Peptide methionine sulfoxide reductase A2 (MRSA2) in Arabidopsis thaliana [Q9LY15]

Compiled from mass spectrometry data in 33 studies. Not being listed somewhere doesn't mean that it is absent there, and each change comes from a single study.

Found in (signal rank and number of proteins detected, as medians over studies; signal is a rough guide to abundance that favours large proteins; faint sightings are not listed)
seed [#1000 of 4600 (2 studies, 570 to 1500)]
dry seed [#1000 of 2800 (1 study)]
whole plant [#1500 of 4900 (3 studies, 370 to 1600)]
root [#1600 of 5700 (6 studies, 1300 to 2400)]
leaf [#1400 of 3100 (6 studies, 1300 to 2900)]
seedling [#1700 of 4900 (12 studies, middle half 1000 to 2200)]
leaf epidermis (Arabidopsis thaliana with Fusarium graminearum) [#2000 of 3600 (1 study)]
leaf epidermis [#2100 of 3700 (1 study)]
shoot [#2400 of 4400 (3 studies, 2100 to 2600)]

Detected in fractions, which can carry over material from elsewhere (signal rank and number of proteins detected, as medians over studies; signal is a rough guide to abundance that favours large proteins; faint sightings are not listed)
hypocotyl, cytosol [#460 of 2900 (1 study)]
seed, monosomes [#1400 of 6300 (1 study)]

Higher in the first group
jasmonic acid vs control medium [chromatin-enriched fraction of 5-day-old etiolated Arabidopsis thaliana Col-0 seedling shoots]: quantified only in WT JA (n=2)
imbibed (48 h) vs after-ripened seeds, monosomal fraction [seeds of Arabidopsis thaliana accession Cvi-0]: 1.9x (n=3)
Cvi-0 vs Col-0, imbibed seeds, monosomal fraction [seeds of Arabidopsis thaliana accession Cvi-0 vs seeds of Arabidopsis thaliana accession Col-0]: 2.9x (n=3)
nitrogen starvation vs control with nitrogen [Arabidopsis thaliana Col-0 plants]: 2.9x (n=4)
nitrogen starvation vs control with nitrogen, in atg5 knockout [Arabidopsis thaliana plants]: 2.7x (n=4)
nitrogen starvation vs control with nitrogen, in atg7 knockout [Arabidopsis thaliana plants]: 2.7x (n=4)
nitrogen starvation vs control with nitrogen, in atg8 nine-gene mutant [Arabidopsis thaliana plants]: 2.8x (n=4)

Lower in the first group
10 mM KNO3 vs 1 mM KNO3, in anac mutant [roots of 11-day-old Arabidopsis thaliana seedlings]: 2.2x (n=3)
72 h white light vs 0 h (etiolated) [whole seedlings of Arabidopsis thaliana Col-0 grown 3 days in the dark]: 1.8x (n=3)
96 h white light vs 0 h (etiolated) [whole seedlings of Arabidopsis thaliana Col-0 grown 3 days in the dark]: 1.8x (n=3)